**Nuclear fraction proteome of human neural stem cells (rows 1–424 of 9770)**

Human neural stem cell cultures at day 15 were fractionated and the nuclear fraction was measured by label-free data-independent mass spectrometry. The study aimed to catalogue nuclear proteins in neural stem cells, with attention to cytoskeletal and microtubule-associated proteins found in the nucleus.

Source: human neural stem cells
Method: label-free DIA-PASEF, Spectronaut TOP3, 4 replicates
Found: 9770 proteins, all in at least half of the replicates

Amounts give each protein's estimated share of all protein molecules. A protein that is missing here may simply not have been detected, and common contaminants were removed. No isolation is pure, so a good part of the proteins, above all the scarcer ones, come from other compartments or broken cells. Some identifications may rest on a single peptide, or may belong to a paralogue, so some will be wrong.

Gene	Accession	Share (%)	Known location
HNRNPK	P61978	0.79	cytoplasm and nucleus
H4C1	P62805	0.61	nucleus and chromosome
HNRNPA2B1	P22626	0.58	nucleus and nucleoplasm
NPM1	P06748	0.49	nucleus and nucleolus
HNRNPD	Q14103	0.49	nucleus and cytoplasm
SFPQ	P23246	0.47	nucleus and cytoplasm
XRCC6	P12956	0.45	nucleus and chromosome
HNRNPC	P07910	0.42	nucleus
HNRNPU	Q00839	0.41	nucleus and chromosome
XRCC5	P13010	0.41	nucleus and nucleolus
PCBP2	Q15366	0.39	nucleus and cytoplasm
PTBP1	P26599	0.38	nucleus
ILF3	Q12906	0.36	nucleus and nucleolus
HMGB2	P26583	0.35	nucleus and chromosome
PARP1	P09874	0.35	chromosome and nucleus
TPM1	P09493	0.34	cytoplasm and cytoskeleton
FUBP1	Q96AE4	0.34	nucleus
MATR3	P43243	0.34	nucleus
H1-5	P16401	0.34	nucleus and chromosome
H1-2	P16403	0.33	nucleus and chromosome
H1-4	P10412	0.3	nucleus and chromosome
HMGA1	P17096	0.3	nucleus and chromosome
NCL	P19338	0.28	nucleus and nucleolus
HNRNPDL	O14979	0.27	nucleus and cytoplasm
RCC2	Q9P258	0.27	nucleus and nucleolus
ELAVL1	Q15717	0.27	cytoplasm and nucleus
HMGB3	O15347	0.25	nucleus and chromosome
CCT3	P49368	0.24	cytoplasm
HNRNPH1	P31943	0.23	nucleus and nucleoplasm
LIN28A	Q9H9Z2	0.23	cytoplasm and rough endoplasmic reticulum
SNRNP70	P08621	0.23	nucleus and nucleoplasm
KHSRP	Q92945	0.22	nucleus and cytoplasm
HNRNPM	P52272	0.22	nucleus and nucleolus
IGF2BP1	Q9NZI8	0.22	nucleus and cytoplasm
HNRNPA0	Q13151	0.22	nucleus
NONO	Q15233	0.22	nucleus and nucleolus
VIM	P08670	0.22	cytoplasm and cytoskeleton
ATP5F1A	P25705	0.22	mitochondrion and cell membrane
LMNB1	P20700	0.22	nucleus
DHX9	Q08211	0.21	nucleus and nucleoplasm
RPL18	Q07020	0.21	cytoplasm and cytosol
HMGN1	P05114	0.21	nucleus and cytoplasm
PPIB	P23284	0.21	virion and endoplasmic reticulum
SRSF1	Q07955	0.21	cytoplasm and nucleus
DBN1	Q16643	0.2	cytoplasm and cell projection
APEX1	P27695	0.2	nucleus and nucleolus
HSPA8	P11142	0.2	cytoplasm and melanosome
HNRNPAB	Q99729	0.2	nucleus and cytoplasm
CALD1	Q05682	0.2	cytoplasm and cytoskeleton
HNRNPA3	P51991	0.19	nucleus
PDIA3	P30101	0.19	endoplasmic reticulum and melanosome
DDX17	Q92841	0.19	nucleus and nucleolus
U2AF2	P26368	0.19	nucleus
ACTB	P60709	0.19	cytoplasm and cytoskeleton
ATP5F1B	P06576	0.19	mitochondrion
PCBP1	Q15365	0.19	nucleus and cytoplasm
TUBB	P07437	0.19	cytoplasm and cytoskeleton
RAN	P62826	0.19	nucleus and cytoplasm
RALY	Q9UKM9	0.18	nucleus
HP1BP3	Q5SSJ5	0.18	nucleus and chromosome
SMARCA5	O60264	0.18	nucleus and chromosome
PPIA	P62937	0.18	cytoplasm and secreted
RPS13	P62277	0.17	cytoplasm and nucleus
RPS7	P62081	0.17	cytoplasm and cytoskeleton
GTF2I	P78347	0.17	cytoplasm and nucleus
HSPA5	P11021	0.17	endoplasmic reticulum and melanosome
SSRP1	Q08945	0.17	nucleus and nucleolus
H1-10	Q92522	0.17	nucleus and chromosome
ILF2	Q12905	0.17	nucleus and nucleolus
HNRNPR	O43390	0.16	nucleus and microsome
MARCKSL1	P49006	0.16	cytoplasm and cytoskeleton
TUBB4B	P68371	0.16	cytoplasm and cytoskeleton
SERPINH1	P50454	0.16	endoplasmic reticulum
SYNCRIP	O60506	0.16	cytoplasm and microsome
SUPT16H	Q9Y5B9	0.16	nucleus and chromosome
HNRNPL	P14866	0.16	nucleus and nucleoplasm
PUF60	Q9UHX1	0.16	nucleus
RBBP4	Q09028	0.16	nucleus and chromosome
PRPF19	Q9UMS4	0.16	nucleus and nucleoplasm
PRKDC	P78527	0.16	nucleus and nucleolus
PSIP1	O75475	0.16	nucleus
NAP1L1	P55209	0.16	nucleus and melanosome
SF3B3	Q15393	0.15	nucleus
H1-1	Q02539	0.15	nucleus and chromosome
RPS18	P62269	0.15	cytoplasm
TUBB8	Q3ZCM7	0.15	cytoplasm and cytoskeleton
SRSF3	P84103	0.15	nucleus and cytoplasm
RPL4	P36578	0.15	cytoplasm
FLNA	P21333	0.15	cytoplasm and cell cortex
RPS25	P62851	0.15	cytoplasm
RBMX	P38159	0.15	nucleus
BSG	P35613	0.15	melanosome and cell membrane
SRSF7	Q16629	0.14	nucleus and cytoplasm
DDX5	P17844	0.14	nucleus and nucleolus
RCC1	P18754	0.14	nucleus and chromosome
SARNP	P82979	0.14	nucleus
CBX5	P45973	0.14	nucleus and chromosome
PRPF8	Q6P2Q9	0.14	nucleus
H1-3	P16402	0.13	nucleus and chromosome
SNRNP200	O75643	0.13	nucleus
HNRNPUL2	Q1KMD3	0.13	nucleus
TOP1	P11387	0.13	nucleus and nucleolus
RUVBL1	Q9Y265	0.13	nucleus and nucleoplasm
ALYREF	Q86V81	0.13	nucleus and cytoplasm
BUB3	O43684	0.13	nucleus and chromosome
PRDX6	P30041	0.13	cytoplasm and lysosome
PTBP2	Q9UKA9	0.13	nucleus
SF3B2	Q13435	0.13	nucleus
SAFB	Q15424	0.13	nucleus
ACTN1	P12814	0.13	cytoplasm and cytoskeleton
RPS3	P23396	0.13	cytoplasm and nucleus
MACROH2A2	Q9P0M6	0.13	nucleus and chromosome
NUDT21	O43809	0.12	nucleus and cytoplasm
KPNB1	Q14974	0.12	cytoplasm and nucleus
CHD4	Q14839	0.12	nucleus and cytoplasm
ANKRA2	Q9H9E1	0.12	cytoplasm and cytoskeleton
CNN3	Q15417	0.12	
RPLP2	P05387	0.12	
PGRMC1	O00264	0.12	microsome membrane and smooth endoplasmic reticulum membrane
TRIM28	Q13263	0.12	nucleus
HMGN2	P05204	0.12	nucleus and cytoplasm
DEK	P35659	0.12	nucleus
SNRPD2	P62316	0.12	cytoplasm and cytosol
TRA2B	P62995	0.12	nucleus
HNRNPA1	P09651	0.12	nucleus and cytoplasm
RBM39	Q14498	0.12	nucleus
RPN1	P04843	0.12	endoplasmic reticulum and melanosome
SMARCC1	Q92922	0.11	nucleus and cytoplasm
RUVBL2	Q9Y230	0.11	nucleus and nucleoplasm
MACROH2A1	O75367	0.11	nucleus and chromosome
BASP1	P80723	0.11	cell membrane and cell projection
KHDRBS1	Q07666	0.11	nucleus and cytoplasm
VRK1	Q99986	0.11	nucleus and cytoplasm
YBX1	P67809	0.11	cytoplasm and nucleus
RPL31	P62899	0.11	cytoplasm
CIRBP	Q14011	0.11	nucleus and nucleoplasm
BCLAF1	Q9NYF8	0.11	cytoplasm and nucleus
ACTBL2	Q562R1	0.11	cytoplasm and cytoskeleton
TP53BP1	Q12888	0.11	nucleus and chromosome
SNRPF	P62306	0.11	cytoplasm and cytosol
RPS19	P39019	0.11	cytoplasm and nucleus
FSCN1	Q16658	0.11	cytoplasm and cytosol
FUS	P35637	0.11	nucleus
MYH10	P35580	0.11	cell projection and lamellipodium
C1QBP	Q07021	0.11	mitochondrion and nucleus
CPSF6	Q16630	0.11	nucleus and nucleoplasm
YWHAE	P62258	0.11	nucleus and cytoplasm
RPL7	P18124	0.11	cytoplasm
HDGF	P51858	0.11	nucleus and cytoplasm
EFTUD2	Q15029	0.11	nucleus
SPTAN1	Q13813	0.11	cytoplasm and cytoskeleton
DDOST	P39656	0.11	endoplasmic reticulum
SUB1	P53999	0.11	nucleus
SNU13	P55769	0.1	nucleus and nucleolus
LDHB	P07195	0.1	cytoplasm and mitochondrion
HNRNPH3	P31942	0.1	nucleus
PA2G4	Q9UQ80	0.1	cytoplasm and nucleus
SMARCA4	P51532	0.1	nucleus
SMARCB1	Q12824	0.1	nucleus
SNRPD1	P62314	0.1	cytoplasm and cytosol
SMARCE1	Q969G3	0.1	nucleus
ENO1	P06733	0.1	cytoplasm and cell membrane
EEF1G	P26641	0.1	
YWHAZ	P63104	0.099	cytoplasm and melanosome
PELP1	Q8IZL8	0.099	nucleus and nucleolus
ACTN4	O43707	0.098	nucleus and cytoplasm
LUC7L3	O95232	0.097	nucleus
DDX42	Q86XP3	0.097	cytoplasm and nucleus
RPL6	Q02878	0.096	cytoplasm and cytosol
PSPC1	Q8WXF1	0.096	nucleus and nucleolus
THRAP3	Q9Y2W1	0.096	nucleus and nucleoplasm
CBX3	Q13185	0.096	nucleus
SPTBN1	Q01082	0.095	cytoplasm and cytoskeleton
RBM8A	Q9Y5S9	0.094	nucleus and cytoplasm
RPA1	P27694	0.094	nucleus and pml body
RPSA	P08865	0.093	cell membrane and cytoplasm
TCERG1	O14776	0.092	nucleus
EWSR1	Q01844	0.092	nucleus and cytoplasm
RPL23A	P62750	0.092	cytoplasm and nucleus
EIF2S2	P20042	0.091	cytoplasm and cytosol
RPS2	P15880	0.091	cytoplasm and nucleus
SND1	Q7KZF4	0.09	cytoplasm and nucleus
RPS14	P62263	0.09	cytoplasm and nucleus
FBL	P22087	0.09	nucleus and nucleolus
SALL2	Q9Y467	0.089	nucleus
ZNF207	O43670	0.089	nucleus and chromosome
MAP1B	P46821	0.089	cytoplasm and cytoskeleton
MTA2	O94776	0.088	nucleus
TOP2A	P11388	0.088	cytoplasm and nucleus
SLC25A3	Q00325	0.086	mitochondrion
CANX	P27824	0.086	endoplasmic reticulum and mitochondrion
MARCKS	P29966	0.086	cell membrane and cytoplasm
RPL7A	P62424	0.085	cytoplasm
EIF4A3	P38919	0.085	nucleus and cytoplasm
NUP93	Q8N1F7	0.085	nucleus and nuclear pore complex
H1-0	P07305	0.085	nucleus and chromosome
RPL18A	Q02543	0.085	cytoplasm
RPL22	P35268	0.085	cytoplasm
PDS5B	Q9NTI5	0.085	nucleus
CORO1C	Q9ULV4	0.085	cell membrane and cell projection
RPL38	P63173	0.085	cytoplasm
ATP1A1	P05023	0.084	cell membrane and basolateral cell membrane
ERH	P84090	0.084	nucleus
IGF2BP2	Q9Y6M1	0.084	nucleus and cytoplasm
FKBP3	Q00688	0.084	nucleus
PHF6	Q8IWS0	0.083	nucleus and nucleolus
TFAM	Q00059	0.083	mitochondrion
CPSF7	Q8N684	0.083	nucleus and cytoplasm
EIF2S1	P05198	0.083	cytoplasm and stress granule
RPL12	P30050	0.083	cytoplasm
DDX39B	Q13838	0.083	nucleus and cytoplasm
ATP2A2	P16615	0.082	endoplasmic reticulum and sarcoplasmic reticulum membrane
SLC2A1	P11166	0.082	cell membrane and melanosome
LMNB2	Q03252	0.082	nucleus
RPL23	P62829	0.081	cytoplasm
SRP14	P37108	0.081	cytoplasm
RSL1D1	O76021	0.08	nucleus and nucleolus
MTA1	Q13330	0.08	nucleus and cytoplasm
RPL14	P50914	0.08	cytoplasm
ACTL6A	O96019	0.08	nucleus
HMGA2	P52926	0.08	nucleus
NUMA1	Q14980	0.079	nucleus and nucleoplasm
TUBB2B	Q9BVA1	0.079	cytoplasm and cytoskeleton
CAPZA1	P52907	0.078	cytoplasm and cytoskeleton
SRSF11	Q05519	0.078	nucleus
RTRAF	Q9Y224	0.078	nucleus and cytoplasm
PRRC2C	Q9Y520	0.078	cytoplasm and stress granule
API5	Q9BZZ5	0.078	nucleus and cytoplasm
HSP90AB1	P08238	0.078	cytoplasm and melanosome
CYB5B	O43169	0.078	mitochondrion
ACTG1	P63261	0.077	cytoplasm and cytoskeleton
POLDIP3	Q9BY77	0.077	nucleus and cytoplasm
VDAC2	P45880	0.077	mitochondrion and membrane
HSPD1	P10809	0.077	mitochondrion
RTCB	Q9Y3I0	0.077	nucleus and cytoplasm
RPS15A	P62244	0.077	cytoplasm and nucleus
MSH2	P43246	0.076	nucleus and chromosome
HNRNPUL1	Q9BUJ2	0.076	nucleus
RPS9	P46781	0.076	cytoplasm and nucleus
SNW1	Q13573	0.076	nucleus
POTEF	A5A3E0	0.076	cytoplasm and cell cortex
TMX1	Q9H3N1	0.076	endoplasmic reticulum and mitochondrion
RPL15	P61313	0.075	cytoplasm
MAGOHB	Q96A72	0.075	nucleus
WDR43	Q15061	0.075	nucleus and nucleolus
HDGFL2	Q7Z4V5	0.075	nucleus and cytoplasm
CEP76	Q8TAP6	0.075	cytoplasm and cytoskeleton
GNAI2	P04899	0.074	cytoplasm and cytoskeleton
NUP210	Q8TEM1	0.074	nucleus and nuclear pore complex
TMPO	P42166	0.074	nucleus and chromosome
PABPN1	Q86U42	0.074	nucleus and cytoplasm
DHX15	O43143	0.074	nucleus and nucleolus
DAZAP1	Q96EP5	0.074	cytoplasm and nucleus
SMC3	Q9UQE7	0.074	nucleus and chromosome
HNRNPF	P52597	0.073	nucleus and nucleoplasm
NPM3	O75607	0.073	nucleus and nucleolus
SNRPD3	P62318	0.072	cytoplasm and cytosol
TARDBP	Q13148	0.072	nucleus and cytoplasm
ATP1B3	P54709	0.072	apical cell membrane and basolateral cell membrane
RPN2	P04844	0.071	endoplasmic reticulum
NOP56	O00567	0.071	nucleus and nucleolus
FDFT1	P37268	0.071	endoplasmic reticulum
NES	P48681	0.07	
RPL13	P26373	0.07	cytoplasm
EEF1D	P29692	0.07	nucleus
HACD3	Q9P035	0.07	endoplasmic reticulum
TOP2B	Q02880	0.07	nucleus and nucleolus
LRRC59	Q96AG4	0.07	microsome membrane and endoplasmic reticulum
SRSF2	Q01130	0.069	nucleus and nucleoplasm
RPS20	P60866	0.069	cytoplasm
IGF2BP3	O00425	0.069	nucleus and cytoplasm
PRDX3	P30048	0.069	mitochondrion and cytoplasm
MSI1	O43347	0.069	cytoplasm and nucleus
RPL30	P62888	0.069	cytoplasm
EIF6	P56537	0.069	cytoplasm and nucleus
PHB1	P35232	0.069	mitochondrion and nucleus
SRRT	Q9BXP5	0.068	nucleus and nucleoplasm
SET	Q01105	0.068	cytoplasm and cytosol
SRSF9	Q13242	0.068	nucleus
QKI	Q96PU8	0.068	nucleus and cytoplasm
NHSL3	Q9P206	0.068	
RPS8	P62241	0.068	cytoplasm and membrane
HSP90B1	P14625	0.068	endoplasmic reticulum and sarcoplasmic reticulum lumen
ARGLU1	Q9NWB6	0.068	nucleus and chromosome
HCFC1	P51610	0.067	cytoplasm and nucleus
KRT18	P05783	0.067	nucleus and cytoplasm
RPL11	P62913	0.067	nucleus and nucleolus
CFL1	P23528	0.067	nucleus and cytoplasm
SYNE1	Q8NF91	0.067	nucleus and cytoplasm
YWHAQ	P27348	0.066	cytoplasm
FEN1	P39748	0.066	nucleus and nucleolus
CYB5R3	P00387	0.066	endoplasmic reticulum and mitochondrion
NOLC1	Q14978	0.066	nucleus and nucleolus
CCT8	P50990	0.066	cytoplasm and cytoskeleton
KRT8	P05787	0.066	cytoplasm and nucleus
UBTF	P17480	0.065	nucleus and nucleolus
RACK1	P63244	0.065	cell membrane and cytoplasm
FLNB	O75369	0.065	cytoplasm and cell cortex
SMARCD1	Q96GM5	0.064	nucleus
WDR18	Q9BV38	0.064	nucleus and nucleolus
DHCR24	Q15392	0.064	endoplasmic reticulum and Golgi
SF3A3	Q12874	0.064	nucleus
CDK1	P06493	0.063	nucleus and cytoplasm
RPL10A	P62906	0.063	cytoplasm
NOP58	Q9Y2X3	0.063	nucleus and nucleolus
SLTM	Q9NWH9	0.063	nucleus
DDB1	Q16531	0.063	cytoplasm and nucleus
RBM14	Q96PK6	0.063	nucleus and nucleolus
KPNA2	P52292	0.063	cytoplasm and nucleus
DDX21	Q9NR30	0.063	nucleus and nucleolus
DYNLL1	P63167	0.062	cytoplasm and cytoskeleton
EIF4H	Q15056	0.062	cytoplasm and perinuclear region
GAPDH	P04406	0.062	cytoplasm and cytosol
RPS16	P62249	0.061	cytoplasm and nucleus
SF3B1	O75533	0.061	nucleus
RPL9	P32969	0.061	cytoplasm
CKAP5	Q14008	0.061	cytoplasm and cytoskeleton
H2AX	P16104	0.061	nucleus and chromosome
TPI1	P60174	0.061	cytoplasm
MSH6	P52701	0.061	nucleus and chromosome
TPX2	Q9ULW0	0.061	nucleus and cytoplasm
MT-CO2	P00403	0.061	mitochondrion
BLTP3A	Q6BDS2	0.061	late endosome
CYP20A1	Q6UW02	0.06	membrane
XRN2	Q9H0D6	0.06	nucleus and nucleolus
CTNNA1	P35221	0.06	cytoplasm and cytoskeleton
ANP32A	P39687	0.06	nucleus and cytoplasm
SALL4	Q9UJQ4	0.06	cytoplasm and nucleus
CTNND1	O60716	0.06	cell junction and adherens junction
PHB2	Q99623	0.059	mitochondrion and cytoplasm
TJP1	Q07157	0.059	cell membrane and cell junction
H2AC21	Q8IUE6	0.059	nucleus and chromosome
MAD1L1	Q9Y6D9	0.059	nucleus and chromosome
FH	P07954	0.059	mitochondrion and cytoplasm
RIF1	Q5UIP0	0.059	nucleus and chromosome
MAP2	P11137	0.059	cytoplasm and cytoskeleton
PPP1CC	P36873	0.059	cytoplasm and nucleus
DDX1	Q92499	0.059	nucleus and cytoplasm
U2SURP	O15042	0.058	nucleus
NUCKS1	Q9H1E3	0.058	nucleus and chromosome
SMC1A	Q14683	0.058	nucleus and chromosome
SERBP1	Q8NC51	0.058	cytoplasm and nucleus
EEF1B2	P24534	0.058	
HDAC1	Q13547	0.058	nucleus
CTBP2	P56545	0.058	nucleus and synapse
ERP29	P30040	0.058	endoplasmic reticulum and melanosome
KDM1A	O60341	0.057	nucleus and chromosome
LBR	Q14739	0.057	nucleus and endoplasmic reticulum
SRSF5	Q13243	0.057	nucleus
MAPRE1	Q15691	0.057	cytoplasm and cytoskeleton
PDIA4	P13667	0.057	endoplasmic reticulum and melanosome
MAP4	P27816	0.057	cytoplasm and cytoskeleton
GAR1	Q9NY12	0.056	nucleus and nucleolus
BAZ1B	Q9UIG0	0.056	nucleus
PKN1	Q16512	0.056	cytoplasm and nucleus
DDX23	Q9BUQ8	0.056	nucleus and chromosome
PTMA	P06454	0.056	nucleus
PGK1	P00558	0.056	cytoplasm and cytosol
RPS3A	P61247	0.055	cytoplasm and nucleus
SNRPA1	P09661	0.055	nucleus
SNRPA	P09012	0.055	nucleus
ARID3A	Q99856	0.055	nucleus and cytoplasm
MOGS	Q13724	0.055	endoplasmic reticulum
GATAD2A	Q86YP4	0.054	nucleus and chromosome
RAB15	P59190	0.054	cell membrane
HELLS	Q9NRZ9	0.054	nucleus
TIA1	P31483	0.054	nucleus and cytoplasm
CPSF1	Q10570	0.053	nucleus and nucleoplasm
ATP5F1C	P36542	0.053	mitochondrion
DDX18	Q9NVP1	0.053	nucleus and nucleolus
LRPPRC	P42704	0.053	mitochondrion and nucleus
MYH9	P35579	0.053	cytoplasm and cytoskeleton
PKM	P14618	0.053	cytoplasm and nucleus
MYEF2	Q9P2K5	0.053	nucleus
SF1	Q15637	0.053	nucleus
ABCF1	Q8NE71	0.053	cytoplasm and nucleus
DNMT1	P26358	0.053	nucleus
RAE1	P78406	0.053	cytoplasm and nucleus
ITGB1	P05556	0.053	cell membrane and cell projection
TMEM109	Q9BVC6	0.053	nucleus and endoplasmic reticulum
MDC1	Q14676	0.052	nucleus and chromosome
ERLIN2	O94905	0.052	endoplasmic reticulum
CENPV	Q7Z7K6	0.052	chromosome and centromere
CSRP2	Q16527	0.052	nucleus
RPL36	Q9Y3U8	0.052	cytoplasm and cytosol
EDF1	O60869	0.052	cytoplasm and nucleus
SLC1A5	Q15758	0.052	cell membrane and melanosome
PBRM1	Q86U86	0.052	nucleus
NCOA5	Q9HCD5	0.052	nucleus
HMGB1	P09429	0.051	nucleus and chromosome
DDX3X	O00571	0.051	cell membrane and nucleus
CLTC	Q00610	0.051	cytoplasmic vesicle membrane and membrane
ZNF638	Q14966	0.051	nucleus
FUBP3	Q96I24	0.051	nucleus
ACIN1	Q9UKV3	0.051	nucleus and nucleoplasm
VDAC1	P21796	0.051	mitochondrion and cell membrane
RPLP0	P05388	0.051	nucleus and cytoplasm
DAD1	P61803	0.051	endoplasmic reticulum
PDIA6	Q15084	0.051	endoplasmic reticulum and cell membrane
VDAC3	Q9Y277	0.051	mitochondrion and membrane
PNN	Q9H307	0.05	nucleus and cell junction
LIG3	P49916	0.05	mitochondrion and nucleus
LRP2	P98164	0.05	apical cell membrane and endosome lumen
MDH1	P40925	0.05	cytoplasm and cytosol
MDH2	P40926	0.05	mitochondrion
AP2B1	P63010	0.05	cell membrane and membrane
SNRNP40	Q96DI7	0.05	nucleus
RPA3	P35244	0.05	nucleus
TOMM22	Q9NS69	0.05	mitochondrion
SKP1	P63208	0.05	
ALPL	P05186	0.05	cell membrane and extracellular vesicle membrane
PPP1CB	P62140	0.05	cytoplasm and nucleus
WBP11	Q9Y2W2	0.049	nucleus and cytoplasm
XRCC1	P18887	0.049	nucleus and chromosome
RPS4X	P62701	0.049	cytoplasm and nucleus
RPL5	P46777	0.049	cytoplasm and nucleus
RPS6	P62753	0.049	cytoplasm and nucleus
PRPF6	O94906	0.049	nucleus and nucleoplasm
EIF4B	P23588	0.048	
FADS2	O95864	0.048	endoplasmic reticulum
CCAR1	Q8IX12	0.048	cytoplasm and perinuclear region
GNB1	P62873	0.048	
SRRM1	Q8IYB3	0.048	nucleus
SF3A1	Q15459	0.048	nucleus

Heterogeneous nuclear ribonucleoproteins, histones, the Ku70/Ku80 pair (XRCC6, XRCC5), PARP1 and HMG proteins dominate, as expected for nuclei. Cytoskeleton-associated proteins such as tropomyosin-1, caldesmon, drebrin and vimentin are also abundant; from this list alone it cannot be told whether they are genuine nuclear pools or carryover from the cytoplasm.